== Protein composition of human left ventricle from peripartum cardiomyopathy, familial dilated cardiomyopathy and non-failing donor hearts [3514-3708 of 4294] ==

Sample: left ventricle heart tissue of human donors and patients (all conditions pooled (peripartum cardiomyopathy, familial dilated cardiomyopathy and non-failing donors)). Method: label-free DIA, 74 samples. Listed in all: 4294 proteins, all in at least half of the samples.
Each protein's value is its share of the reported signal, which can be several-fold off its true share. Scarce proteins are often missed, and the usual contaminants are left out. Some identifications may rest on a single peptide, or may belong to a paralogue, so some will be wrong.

{"rank": 3514, "gene": "ATG7", "protein": "Ubiquitin-like modifier-activating enzyme ATG7", "amount (ppm)": 2.8, "detected in": "68/74"}
{"rank": 3515, "gene": "DPM3", "protein": "Dolichol-phosphate mannosyltransferase subunit 3", "amount (ppm)": 2.8, "detected in": "74/74"}
{"rank": 3516, "gene": "UBL7", "protein": "Ubiquitin-like protein 7", "amount (ppm)": 2.8, "detected in": "73/74"}
{"rank": 3517, "gene": "H1-2", "protein": "Histone H1.2", "amount (ppm)": 2.8, "detected in": "72/74"}
{"rank": 3518, "gene": "FLAD1", "protein": "FAD synthase", "amount (ppm)": 2.8, "detected in": "71/74"}
{"rank": 3519, "gene": "SKIC8", "protein": "Superkiller complex protein 8", "amount (ppm)": 2.8, "detected in": "59/74"}
{"rank": 3520, "gene": "NECAP2", "protein": "Adaptin ear-binding coat-associated protein 2", "amount (ppm)": 2.8, "detected in": "56/74"}
{"rank": 3521, "gene": "GLRX2", "protein": "Glutaredoxin-2, mitochondrial", "amount (ppm)": 2.8, "detected in": "69/74"}
{"rank": 3522, "gene": "CTNNBL1", "protein": "Beta-catenin-like protein 1", "amount (ppm)": 2.8, "detected in": "73/74"}
{"rank": 3523, "gene": "GOLGA2", "protein": "Golgin subfamily A member 2", "amount (ppm)": 2.8, "detected in": "74/74"}
{"rank": 3524, "gene": "BCCIP", "protein": "BRCA2 and CDKN1A-interacting protein", "amount (ppm)": 2.8, "detected in": "66/74"}
{"rank": 3525, "gene": "PTPN23", "protein": "Tyrosine-protein phosphatase non-receptor type 23", "amount (ppm)": 2.8, "detected in": "74/74"}
{"rank": 3526, "gene": "PYROXD2", "protein": "Pyridine nucleotide-disulfide oxidoreductase domain-containing protein 2", "amount (ppm)": 2.8, "detected in": "49/74"}
{"rank": 3527, "gene": "RMDN3", "protein": "Regulator of microtubule dynamics protein 3", "amount (ppm)": 2.8, "detected in": "73/74"}
{"rank": 3528, "gene": "TRMT61B", "protein": "tRNA (adenine(58)-N(1))-methyltransferase, mitochondrial", "amount (ppm)": 2.8, "detected in": "71/74"}
{"rank": 3529, "gene": "FARS2", "protein": "Phenylalanine--tRNA ligase, mitochondrial", "amount (ppm)": 2.7, "detected in": "61/74"}
{"rank": 3530, "gene": "PLXDC1", "protein": "Plexin domain-containing protein 1", "amount (ppm)": 2.7, "detected in": "74/74"}
{"rank": 3531, "gene": "MTFMT", "protein": "Methionyl-tRNA formyltransferase, mitochondrial", "amount (ppm)": 2.7, "detected in": "67/74"}
{"rank": 3532, "gene": "COL11A1/COL5A1", "protein": "Collagen alpha-1(XI) chain", "amount (ppm)": 2.7, "detected in": "73/74"}
{"rank": 3533, "gene": "TAP2", "protein": "Antigen peptide transporter 2", "amount (ppm)": 2.7, "detected in": "70/74"}
{"rank": 3534, "gene": "TAP1", "protein": "Antigen peptide transporter 1", "amount (ppm)": 2.7, "detected in": "73/74"}
{"rank": 3535, "gene": "MME", "protein": "Neprilysin", "amount (ppm)": 2.7, "detected in": "61/74"}
{"rank": 3536, "gene": "DDI2", "protein": "Protein DDI1 homolog 2", "amount (ppm)": 2.7, "detected in": "71/74"}
{"rank": 3537, "gene": "MRPL30", "protein": "Large ribosomal subunit protein uL30m", "amount (ppm)": 2.7, "detected in": "74/74"}
{"rank": 3538, "gene": "TUBGCP2", "protein": "Gamma-tubulin complex component 2", "amount (ppm)": 2.7, "detected in": "74/74"}
{"rank": 3539, "gene": "ROCK1", "protein": "Rho-associated protein kinase 1", "amount (ppm)": 2.7, "detected in": "57/74"}
{"rank": 3540, "gene": "WBP11", "protein": "WW domain-binding protein 11", "amount (ppm)": 2.7, "detected in": "74/74"}
{"rank": 3541, "gene": "NDE1", "protein": "Nuclear distribution protein nudE homolog 1", "amount (ppm)": 2.7, "detected in": "66/74"}
{"rank": 3542, "gene": "SMC3", "protein": "Structural maintenance of chromosomes protein 3", "amount (ppm)": 2.7, "detected in": "63/74"}
{"rank": 3543, "gene": "NAA38", "protein": "N-alpha-acetyltransferase 38, NatC auxiliary subunit", "amount (ppm)": 2.7, "detected in": "68/74"}
{"rank": 3544, "gene": "COX16", "protein": "Cytochrome c oxidase assembly protein COX16 homolog, mitochondrial", "amount (ppm)": 2.7, "detected in": "49/74"}
{"rank": 3545, "gene": "MTOR", "protein": "Serine/threonine-protein kinase mTOR", "amount (ppm)": 2.7, "detected in": "72/74"}
{"rank": 3546, "gene": "COMP", "protein": "Cartilage oligomeric matrix protein", "amount (ppm)": 2.7, "detected in": "49/74"}
{"rank": 3547, "gene": "CTPS1", "protein": "CTP synthase 1", "amount (ppm)": 2.7, "detected in": "54/74"}
{"rank": 3548, "gene": "COMMD5", "protein": "COMM domain-containing protein 5", "amount (ppm)": 2.7, "detected in": "73/74"}
{"rank": 3549, "gene": "AIDA", "protein": "Axin interactor, dorsalization-associated protein", "amount (ppm)": 2.7, "detected in": "50/74"}
{"rank": 3550, "gene": "GAB1", "protein": "GRB2-associated-binding protein 1", "amount (ppm)": 2.7, "detected in": "73/74"}
{"rank": 3551, "gene": "MFSD10", "protein": "Major facilitator superfamily domain-containing protein 10", "amount (ppm)": 2.7, "detected in": "74/74"}
{"rank": 3552, "gene": "REPS1", "protein": "RalBP1-associated Eps domain-containing protein 1", "amount (ppm)": 2.7, "detected in": "74/74"}
{"rank": 3553, "gene": "HIGD1A", "protein": "HIG1 domain family member 1A, mitochondrial", "amount (ppm)": 2.7, "detected in": "64/74"}
{"rank": 3554, "gene": "EIF2B2", "protein": "Translation initiation factor eIF2B subunit beta", "amount (ppm)": 2.7, "detected in": "73/74"}
{"rank": 3555, "gene": "NAA25", "protein": "N-alpha-acetyltransferase 25, NatB auxiliary subunit", "amount (ppm)": 2.6, "detected in": "74/74"}
{"rank": 3556, "gene": "MRPL21", "protein": "Large ribosomal subunit protein bL21m", "amount (ppm)": 2.6, "detected in": "66/74"}
{"rank": 3557, "gene": "TBC1D24", "protein": "TBC1 domain family member 24", "amount (ppm)": 2.6, "detected in": "72/74"}
{"rank": 3558, "gene": "LPA", "protein": "Apolipoprotein(a)", "amount (ppm)": 2.6, "detected in": "56/74"}
{"rank": 3559, "gene": "NUP98", "protein": "Nuclear pore complex protein Nup98-Nup96", "amount (ppm)": 2.6, "detected in": "74/74"}
{"rank": 3560, "gene": "SNRNP200", "protein": "U5 small nuclear ribonucleoprotein 200 kDa helicase", "amount (ppm)": 2.6, "detected in": "73/74"}
{"rank": 3561, "gene": "CAMP", "protein": "Cathelicidin antimicrobial peptide", "amount (ppm)": 2.6, "detected in": "74/74"}
{"rank": 3562, "gene": "GTPBP4", "protein": "GTP-binding protein 4", "amount (ppm)": 2.6, "detected in": "45/74"}
{"rank": 3563, "gene": "SDHAF4", "protein": "Succinate dehydrogenase assembly factor 4, mitochondrial", "amount (ppm)": 2.6, "detected in": "74/74"}
{"rank": 3564, "gene": "GALNS", "protein": "N-acetylgalactosamine-6-sulfatase", "amount (ppm)": 2.6, "detected in": "74/74"}
{"rank": 3565, "gene": "DRG1", "protein": "Developmentally-regulated GTP-binding protein 1", "amount (ppm)": 2.6, "detected in": "73/74"}
{"rank": 3566, "gene": "AGA", "protein": "N(4)-(beta-N-acetylglucosaminyl)-L-asparaginase", "amount (ppm)": 2.6, "detected in": "73/74"}
{"rank": 3567, "gene": "FAM98C", "protein": "Protein FAM98C", "amount (ppm)": 2.6, "detected in": "56/74"}
{"rank": 3568, "gene": "RNF146", "protein": "E3 ubiquitin-protein ligase RNF146", "amount (ppm)": 2.6, "detected in": "48/74"}
{"rank": 3569, "gene": "ITGB3", "protein": "Integrin beta-3", "amount (ppm)": 2.6, "detected in": "57/74"}
{"rank": 3570, "gene": "TECRL", "protein": "Trans-2,3-enoyl-CoA reductase-like", "amount (ppm)": 2.6, "detected in": "74/74"}
{"rank": 3571, "gene": "MRPS10", "protein": "Small ribosomal subunit protein uS10m", "amount (ppm)": 2.6, "detected in": "72/74"}
{"rank": 3572, "gene": "EIF2AK2", "protein": "Interferon-induced, double-stranded RNA-activated protein kinase", "amount (ppm)": 2.6, "detected in": "74/74"}
{"rank": 3573, "gene": "HACD1", "protein": "Very-long-chain (3R)-3-hydroxyacyl-CoA dehydratase 1", "amount (ppm)": 2.6, "detected in": "58/74"}
{"rank": 3574, "gene": "GCLM", "protein": "Glutamate--cysteine ligase regulatory subunit", "amount (ppm)": 2.6, "detected in": "51/74"}
{"rank": 3575, "gene": "P3H2", "protein": "Prolyl 3-hydroxylase 2", "amount (ppm)": 2.6, "detected in": "40/74"}
{"rank": 3576, "gene": "PREPL", "protein": "Prolyl endopeptidase-like", "amount (ppm)": 2.6, "detected in": "72/74"}
{"rank": 3577, "gene": "DCLK1", "protein": "Serine/threonine-protein kinase DCLK1", "amount (ppm)": 2.6, "detected in": "74/74"}
{"rank": 3578, "gene": "PPP6C", "protein": "Serine/threonine-protein phosphatase 6 catalytic subunit", "amount (ppm)": 2.6, "detected in": "71/74"}
{"rank": 3579, "gene": "QRSL1", "protein": "Glutamyl-tRNA(Gln) amidotransferase subunit A, mitochondrial", "amount (ppm)": 2.6, "detected in": "67/74"}
{"rank": 3580, "gene": "MPRIP", "protein": "Myosin phosphatase Rho-interacting protein", "amount (ppm)": 2.5, "detected in": "69/74"}
{"rank": 3581, "gene": "RHOB", "protein": "Rho-related GTP-binding protein RhoB", "amount (ppm)": 2.5, "detected in": "64/74"}
{"rank": 3582, "gene": "IGKV6-21", "protein": "Immunoglobulin kappa variable 6-21", "amount (ppm)": 2.5, "detected in": "53/74"}
{"rank": 3583, "gene": "IGF2", "protein": "Insulin-like growth factor 2", "amount (ppm)": 2.5, "detected in": "71/74"}
{"rank": 3584, "gene": "AP3D1", "protein": "AP-3 complex subunit delta-1", "amount (ppm)": 2.5, "detected in": "74/74"}
{"rank": 3585, "gene": "COMMD1", "protein": "COMM domain-containing protein 1", "amount (ppm)": 2.5, "detected in": "73/74"}
{"rank": 3586, "gene": "C9JQL5", "protein": "Putative dispanin subfamily A member 2d", "amount (ppm)": 2.5, "detected in": "71/74"}
{"rank": 3587, "gene": "SNRNP40", "protein": "U5 small nuclear ribonucleoprotein 40 kDa protein", "amount (ppm)": 2.5, "detected in": "71/74"}
{"rank": 3588, "gene": "CCNY", "protein": "Cyclin-Y", "amount (ppm)": 2.5, "detected in": "71/74"}
{"rank": 3589, "gene": "FAM234A", "protein": "Protein FAM234A", "amount (ppm)": 2.5, "detected in": "74/74"}
{"rank": 3590, "gene": "AHSP", "protein": "Alpha-hemoglobin-stabilizing protein", "amount (ppm)": 2.5, "detected in": "70/74"}
{"rank": 3591, "gene": "TIMM17B", "protein": "Mitochondrial import inner membrane translocase subunit Tim17-B", "amount (ppm)": 2.5, "detected in": "63/74"}
{"rank": 3592, "gene": "BASP1", "protein": "Brain acid soluble protein 1", "amount (ppm)": 2.5, "detected in": "71/74"}
{"rank": 3593, "gene": "FAM114A2", "protein": "Protein FAM114A2", "amount (ppm)": 2.5, "detected in": "74/74"}
{"rank": 3594, "gene": "YME1L1", "protein": "ATP-dependent zinc metalloprotease YME1L1", "amount (ppm)": 2.5, "detected in": "74/74"}
{"rank": 3595, "gene": "MMGT1", "protein": "ER membrane protein complex subunit 5", "amount (ppm)": 2.5, "detected in": "71/74"}
{"rank": 3596, "gene": "ARIH2", "protein": "E3 ubiquitin-protein ligase ARIH2", "amount (ppm)": 2.5, "detected in": "73/74"}
{"rank": 3597, "gene": "RETSAT", "protein": "All-trans-retinol 13,14-reductase", "amount (ppm)": 2.5, "detected in": "73/74"}
{"rank": 3598, "gene": "KRT19", "protein": "Keratin, type I cytoskeletal 19", "amount (ppm)": 2.5, "detected in": "48/74"}
{"rank": 3599, "gene": "SMIM11", "protein": "Small integral membrane protein 11", "amount (ppm)": 2.5, "detected in": "57/74"}
{"rank": 3600, "gene": "DERA", "protein": "Deoxyribose-phosphate aldolase", "amount (ppm)": 2.5, "detected in": "71/74"}
{"rank": 3601, "gene": "IGHV4-28", "protein": "Immunoglobulin heavy variable 4-28", "amount (ppm)": 2.5, "detected in": "45/74"}
{"rank": 3602, "gene": "CDK5", "protein": "Cyclin-dependent kinase 5", "amount (ppm)": 2.5, "detected in": "74/74"}
{"rank": 3603, "gene": "TMEM258", "protein": "Dolichyl-diphosphooligosaccharide--protein glycosyltransferase subunit TMEM258", "amount (ppm)": 2.5, "detected in": "54/74"}
{"rank": 3604, "gene": "SEC61A1", "protein": "Protein transport protein Sec61 subunit alpha isoform 1", "amount (ppm)": 2.5, "detected in": "74/74"}
{"rank": 3605, "gene": "GIGYF2", "protein": "GRB10-interacting GYF protein 2", "amount (ppm)": 2.5, "detected in": "72/74"}
{"rank": 3606, "gene": "ACE2", "protein": "Angiotensin-converting enzyme 2", "amount (ppm)": 2.5, "detected in": "55/74"}
{"rank": 3607, "gene": "MAGT1", "protein": "Dolichyl-diphosphooligosaccharide--protein glycosyltransferase subunit MAGT1", "amount (ppm)": 2.5, "detected in": "57/74"}
{"rank": 3608, "gene": "FHOD3", "protein": "FH1/FH2 domain-containing protein 3", "amount (ppm)": 2.5, "detected in": "73/74"}
{"rank": 3609, "gene": "GOLT1B", "protein": "Vesicle transport protein GOT1B", "amount (ppm)": 2.5, "detected in": "74/74"}
{"rank": 3610, "gene": "PI4KA", "protein": "Phosphatidylinositol 4-kinase alpha", "amount (ppm)": 2.4, "detected in": "67/74"}
{"rank": 3611, "gene": "RBM12", "protein": "RNA-binding protein 12", "amount (ppm)": 2.4, "detected in": "70/74"}
{"rank": 3612, "gene": "SPATS2L", "protein": "SPATS2-like protein", "amount (ppm)": 2.4, "detected in": "66/74"}
{"rank": 3613, "gene": "MRE11", "protein": "Double-strand break repair protein MRE11", "amount (ppm)": 2.4, "detected in": "66/74"}
{"rank": 3614, "gene": "UQCC5", "protein": "Ubiquinol-cytochrome c reductase complex assembly factor 5", "amount (ppm)": 2.4, "detected in": "38/74"}
{"rank": 3615, "gene": "RNASE1", "protein": "Ribonuclease pancreatic", "amount (ppm)": 2.4, "detected in": "68/74"}
{"rank": 3616, "gene": "INF2", "protein": "Inverted formin-2", "amount (ppm)": 2.4, "detected in": "59/74"}
{"rank": 3617, "gene": "P4HA2", "protein": "Prolyl 4-hydroxylase subunit alpha-2", "amount (ppm)": 2.4, "detected in": "63/74"}
{"rank": 3618, "gene": "VAC14", "protein": "Protein VAC14 homolog", "amount (ppm)": 2.4, "detected in": "73/74"}
{"rank": 3619, "gene": "SPAG17", "protein": "Sperm-associated antigen 17", "amount (ppm)": 2.4, "detected in": "73/74"}
{"rank": 3620, "gene": "DIP2B", "protein": "Disco-interacting protein 2 homolog B", "amount (ppm)": 2.4, "detected in": "70/74"}
{"rank": 3621, "gene": "CLIC6", "protein": "Chloride intracellular channel protein 6", "amount (ppm)": 2.4, "detected in": "66/74"}
{"rank": 3622, "gene": "DCAF8", "protein": "DDB1- and CUL4-associated factor 8", "amount (ppm)": 2.4, "detected in": "67/74"}
{"rank": 3623, "gene": "HMBS", "protein": "Porphobilinogen deaminase", "amount (ppm)": 2.4, "detected in": "74/74"}
{"rank": 3624, "gene": "COL28A1", "protein": "Collagen alpha-1(XXVIII) chain", "amount (ppm)": 2.4, "detected in": "50/74"}
{"rank": 3625, "gene": "ALPL", "protein": "Alkaline phosphatase, tissue-nonspecific isozyme", "amount (ppm)": 2.4, "detected in": "74/74"}
{"rank": 3626, "gene": "ADGRE5", "protein": "Adhesion G protein-coupled receptor E5", "amount (ppm)": 2.4, "detected in": "74/74"}
{"rank": 3627, "gene": "AP3M1", "protein": "AP-3 complex subunit mu-1", "amount (ppm)": 2.4, "detected in": "73/74"}
{"rank": 3628, "gene": "TIMM10B", "protein": "Mitochondrial import inner membrane translocase subunit Tim10 B", "amount (ppm)": 2.4, "detected in": "74/74"}
{"rank": 3629, "gene": "RABGAP1", "protein": "Rab GTPase-activating protein 1", "amount (ppm)": 2.3, "detected in": "71/74"}
{"rank": 3630, "gene": "MYO1E", "protein": "Unconventional myosin-Ie", "amount (ppm)": 2.3, "detected in": "64/74"}
{"rank": 3631, "gene": "MRM3", "protein": "rRNA methyltransferase 3, mitochondrial", "amount (ppm)": 2.3, "detected in": "72/74"}
{"rank": 3632, "gene": "LYNX1", "protein": "Ly-6/neurotoxin-like protein 1", "amount (ppm)": 2.3, "detected in": "64/74"}
{"rank": 3633, "gene": "SAP18", "protein": "Histone deacetylase complex subunit SAP18", "amount (ppm)": 2.3, "detected in": "73/74"}
{"rank": 3634, "gene": "DIP2C", "protein": "Disco-interacting protein 2 homolog C", "amount (ppm)": 2.3, "detected in": "70/74"}
{"rank": 3635, "gene": "CERT1", "protein": "Ceramide transfer protein", "amount (ppm)": 2.3, "detected in": "69/74"}
{"rank": 3636, "gene": "IMPACT", "protein": "Protein IMPACT", "amount (ppm)": 2.3, "detected in": "74/74"}
{"rank": 3637, "gene": "SRXN1", "protein": "Sulfiredoxin-1", "amount (ppm)": 2.3, "detected in": "69/74"}
{"rank": 3638, "gene": "NNMT", "protein": "Nicotinamide N-methyltransferase", "amount (ppm)": 2.3, "detected in": "41/74"}
{"rank": 3639, "gene": "THUMPD1", "protein": "THUMP domain-containing protein 1", "amount (ppm)": 2.3, "detected in": "64/74"}
{"rank": 3640, "gene": "BTD", "protein": "Biotinidase", "amount (ppm)": 2.3, "detected in": "49/74"}
{"rank": 3641, "gene": "PLVAP", "protein": "Plasmalemma vesicle-associated protein", "amount (ppm)": 2.3, "detected in": "61/74"}
{"rank": 3642, "gene": "PIK3R1", "protein": "Phosphatidylinositol 3-kinase regulatory subunit alpha", "amount (ppm)": 2.3, "detected in": "74/74"}
{"rank": 3643, "gene": "NUFIP2", "protein": "FMR1-interacting protein NUFIP2", "amount (ppm)": 2.3, "detected in": "68/74"}
{"rank": 3644, "gene": "HM13", "protein": "Signal peptide peptidase", "amount (ppm)": 2.3, "detected in": "49/74"}
{"rank": 3645, "gene": "ALKBH7", "protein": "Alpha-ketoglutarate-dependent dioxygenase alkB homolog 7, mitochondrial", "amount (ppm)": 2.3, "detected in": "60/74"}
{"rank": 3646, "gene": "NUDCD3", "protein": "NudC domain-containing protein 3", "amount (ppm)": 2.3, "detected in": "74/74"}
{"rank": 3647, "gene": "ABCF2", "protein": "ATP-binding cassette sub-family F member 2", "amount (ppm)": 2.3, "detected in": "69/74"}
{"rank": 3648, "gene": "SHISA4", "protein": "Protein shisa-4", "amount (ppm)": 2.3, "detected in": "59/74"}
{"rank": 3649, "gene": "IGFBP3", "protein": "Insulin-like growth factor-binding protein 3", "amount (ppm)": 2.3, "detected in": "68/74"}
{"rank": 3650, "gene": "CHST10", "protein": "Carbohydrate sulfotransferase 10", "amount (ppm)": 2.3, "detected in": "53/74"}
{"rank": 3651, "gene": "PPIC", "protein": "Peptidyl-prolyl cis-trans isomerase C", "amount (ppm)": 2.3, "detected in": "41/74"}
{"rank": 3652, "gene": "PAM16", "protein": "Mitochondrial import inner membrane translocase subunit TIM16", "amount (ppm)": 2.3, "detected in": "56/74"}
{"rank": 3653, "gene": "RP2", "protein": "Protein XRP2", "amount (ppm)": 2.2, "detected in": "73/74"}
{"rank": 3654, "gene": "PPP1R11", "protein": "E3 ubiquitin-protein ligase PPP1R11", "amount (ppm)": 2.2, "detected in": "74/74"}
{"rank": 3655, "gene": "AHCYL1/AHCYL2", "protein": "S-adenosylhomocysteine hydrolase-like protein 1", "amount (ppm)": 2.2, "detected in": "74/74"}
{"rank": 3656, "gene": "SDF2L1", "protein": "Stromal cell-derived factor 2-like protein 1", "amount (ppm)": 2.2, "detected in": "69/74"}
{"rank": 3657, "gene": "DPP9", "protein": "Dipeptidyl peptidase 9", "amount (ppm)": 2.2, "detected in": "74/74"}
{"rank": 3658, "gene": "ADCK5", "protein": "Uncharacterized aarF domain-containing protein kinase 5", "amount (ppm)": 2.2, "detected in": "73/74"}
{"rank": 3659, "gene": "CTPS2", "protein": "CTP synthase 2", "amount (ppm)": 2.2, "detected in": "51/74"}
{"rank": 3660, "gene": "SF3B5", "protein": "Splicing factor 3B subunit 5", "amount (ppm)": 2.2, "detected in": "74/74"}
{"rank": 3661, "gene": "GLTP", "protein": "Glycolipid transfer protein", "amount (ppm)": 2.2, "detected in": "39/74"}
{"rank": 3662, "gene": "SEC63", "protein": "Translocation protein SEC63 homolog", "amount (ppm)": 2.2, "detected in": "71/74"}
{"rank": 3663, "gene": "SCAMP1", "protein": "Secretory carrier-associated membrane protein 1", "amount (ppm)": 2.2, "detected in": "74/74"}
{"rank": 3664, "gene": "IGHV3-9/IGHV3-43D", "protein": "Immunoglobulin heavy variable 3-9", "amount (ppm)": 2.2, "detected in": "39/74"}
{"rank": 3665, "gene": "PPM1G", "protein": "Protein phosphatase 1G", "amount (ppm)": 2.2, "detected in": "74/74"}
{"rank": 3666, "gene": "DUSP23", "protein": "Dual specificity protein phosphatase 23", "amount (ppm)": 2.2, "detected in": "63/74"}
{"rank": 3667, "gene": "RAB31", "protein": "Ras-related protein Rab-31", "amount (ppm)": 2.2, "detected in": "66/74"}
{"rank": 3668, "gene": "ATP6V1D", "protein": "V-type proton ATPase subunit D", "amount (ppm)": 2.2, "detected in": "73/74"}
{"rank": 3669, "gene": "JPH1", "protein": "Junctophilin-1", "amount (ppm)": 2.2, "detected in": "58/74"}
{"rank": 3670, "gene": "DYNLT3", "protein": "Dynein light chain Tctex-type 3", "amount (ppm)": 2.2, "detected in": "62/74"}
{"rank": 3671, "gene": "WASHC5", "protein": "WASH complex subunit 5", "amount (ppm)": 2.2, "detected in": "58/74"}
{"rank": 3672, "gene": "FARP1", "protein": "FERM, ARHGEF and pleckstrin domain-containing protein 1", "amount (ppm)": 2.2, "detected in": "74/74"}
{"rank": 3673, "gene": "BROX", "protein": "BRO1 domain-containing protein BROX", "amount (ppm)": 2.2, "detected in": "46/74"}
{"rank": 3674, "gene": "TMED7", "protein": "Transmembrane emp24 domain-containing protein 7", "amount (ppm)": 2.2, "detected in": "61/74"}
{"rank": 3675, "gene": "ELMOD2", "protein": "ELMO domain-containing protein 2", "amount (ppm)": 2.2, "detected in": "44/74"}
{"rank": 3676, "gene": "FAF2", "protein": "FAS-associated factor 2", "amount (ppm)": 2.2, "detected in": "73/74"}
{"rank": 3677, "gene": "SLC1A3", "protein": "Excitatory amino acid transporter 1", "amount (ppm)": 2.2, "detected in": "55/74"}
{"rank": 3678, "gene": "ABHD12", "protein": "Lysophosphatidylserine lipase ABHD12", "amount (ppm)": 2.2, "detected in": "74/74"}
{"rank": 3679, "gene": "KIF13A", "protein": "Kinesin-like protein KIF13A", "amount (ppm)": 2.1, "detected in": "73/74"}
{"rank": 3680, "gene": "GNL1", "protein": "Guanine nucleotide-binding protein-like 1", "amount (ppm)": 2.1, "detected in": "74/74"}
{"rank": 3681, "gene": "KCMF1", "protein": "E3 ubiquitin-protein ligase KCMF1", "amount (ppm)": 2.1, "detected in": "74/74"}
{"rank": 3682, "gene": "UEVLD", "protein": "Ubiquitin-conjugating enzyme E2 variant 3", "amount (ppm)": 2.1, "detected in": "64/74"}
{"rank": 3683, "gene": "SEC24B", "protein": "Protein transport protein Sec24B", "amount (ppm)": 2.1, "detected in": "74/74"}
{"rank": 3684, "gene": "BLOC1S1", "protein": "Biogenesis of lysosome-related organelles complex 1 subunit 1", "amount (ppm)": 2.1, "detected in": "55/74"}
{"rank": 3685, "gene": "MMP2", "protein": "72 kDa type IV collagenase", "amount (ppm)": 2.1, "detected in": "69/74"}
{"rank": 3686, "gene": "PDZD11", "protein": "PDZ domain-containing protein 11", "amount (ppm)": 2.1, "detected in": "72/74"}
{"rank": 3687, "gene": "UBE2L6", "protein": "Ubiquitin/ISG15-conjugating enzyme E2 L6", "amount (ppm)": 2.1, "detected in": "72/74"}
{"rank": 3688, "gene": "USE1", "protein": "Vesicle transport protein USE1", "amount (ppm)": 2.1, "detected in": "42/74"}
{"rank": 3689, "gene": "RNF14", "protein": "E3 ubiquitin-protein ligase RNF14", "amount (ppm)": 2.1, "detected in": "73/74"}
{"rank": 3690, "gene": "PEX11B", "protein": "Peroxisomal membrane protein 11B", "amount (ppm)": 2.1, "detected in": "66/74"}
{"rank": 3691, "gene": "PIP4K2C", "protein": "Phosphatidylinositol 5-phosphate 4-kinase type-2 gamma", "amount (ppm)": 2.1, "detected in": "73/74"}
{"rank": 3692, "gene": "ZFYVE26", "protein": "Zinc finger FYVE domain-containing protein 26", "amount (ppm)": 2.1, "detected in": "67/74"}
{"rank": 3693, "gene": "PTRH2", "protein": "Peptidyl-tRNA hydrolase 2, mitochondrial", "amount (ppm)": 2.1, "detected in": "68/74"}
{"rank": 3694, "gene": "DCAF6", "protein": "DDB1- and CUL4-associated factor 6", "amount (ppm)": 2.1, "detected in": "73/74"}
{"rank": 3695, "gene": "TCOF1", "protein": "Treacle protein", "amount (ppm)": 2.1, "detected in": "74/74"}
{"rank": 3696, "gene": "DAP", "protein": "Death-associated protein 1", "amount (ppm)": 2.1, "detected in": "71/74"}
{"rank": 3697, "gene": "CDK18", "protein": "Cyclin-dependent kinase 18", "amount (ppm)": 2.1, "detected in": "74/74"}
{"rank": 3698, "gene": "ACE", "protein": "Angiotensin-converting enzyme", "amount (ppm)": 2.1, "detected in": "60/74"}
{"rank": 3699, "gene": "MINDY1", "protein": "Ubiquitin carboxyl-terminal hydrolase MINDY-1", "amount (ppm)": 2.1, "detected in": "71/74"}
{"rank": 3700, "gene": "TOP2B", "protein": "DNA topoisomerase 2-beta", "amount (ppm)": 2.1, "detected in": "70/74"}
{"rank": 3701, "gene": "NFKB1", "protein": "Nuclear factor NF-kappa-B p105 subunit", "amount (ppm)": 2.1, "detected in": "73/74"}
{"rank": 3702, "gene": "CYBB", "protein": "NADPH oxidase 2", "amount (ppm)": 2.1, "detected in": "72/74"}
{"rank": 3703, "gene": "PKP4/CTNND2", "protein": "Plakophilin-4", "amount (ppm)": 2.1, "detected in": "74/74"}
{"rank": 3704, "gene": "ARHGAP35", "protein": "Rho GTPase-activating protein 35", "amount (ppm)": 2, "detected in": "73/74"}
{"rank": 3705, "gene": "MYO1D", "protein": "Unconventional myosin-Id", "amount (ppm)": 2, "detected in": "70/74"}
{"rank": 3706, "gene": "PSPH", "protein": "Phosphoserine phosphatase", "amount (ppm)": 2, "detected in": "71/74"}
{"rank": 3707, "gene": "PIK3CA", "protein": "Phosphatidylinositol 4,5-bisphosphate 3-kinase catalytic subunit alpha isoform", "amount (ppm)": 2, "detected in": "73/74"}
{"rank": 3708, "gene": "STK4/STK3", "protein": "Serine/threonine-protein kinase 4", "amount (ppm)": 2, "detected in": "71/74"}